## At1g11820 (Glucan endo-1,3-beta-glucosidase 1) in Arabidopsis thaliana

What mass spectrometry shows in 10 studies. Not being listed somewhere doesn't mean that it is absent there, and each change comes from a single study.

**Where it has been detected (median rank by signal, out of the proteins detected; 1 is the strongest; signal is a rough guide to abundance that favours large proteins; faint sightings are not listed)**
- leaf epidermis (Arabidopsis thaliana with Fusarium graminearum); #1700 of 3600 (1 study)
- leaf epidermis; #1700 of 3700 (1 study)
- whole plant; #2800 of 8500 (2 studies, 960 to 4600)
- seedling; #2600 of 6300 (3 studies, 570 to 3400)
- seed; #3200 of 7800 (1 study)

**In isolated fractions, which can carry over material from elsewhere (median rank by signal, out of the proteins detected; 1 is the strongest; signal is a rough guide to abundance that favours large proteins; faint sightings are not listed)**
- cultured cells, clathrin-coated vesicles; #1000 of 3400 (1 study)
- root, plasma membrane; #1200 of 4800 (1 study)

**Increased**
- Cvi-0 vs Col-0, imbibed seeds, monosomal fraction, in seeds of Arabidopsis thaliana accession Cvi-0 vs seeds of Arabidopsis thaliana accession Col-0: 2.9× (n=3)
- 24 h white light vs 0 h (etiolated), in whole seedlings of Arabidopsis thaliana Col-0 grown 3 days in the dark: 1.6× (n=3)
- 72 h white light vs 0 h (etiolated), in whole seedlings of Arabidopsis thaliana Col-0 grown 3 days in the dark: 1.7× (n=3)
- 96 h white light vs 0 h (etiolated), in whole seedlings of Arabidopsis thaliana Col-0 grown 3 days in the dark: 2× (n=3)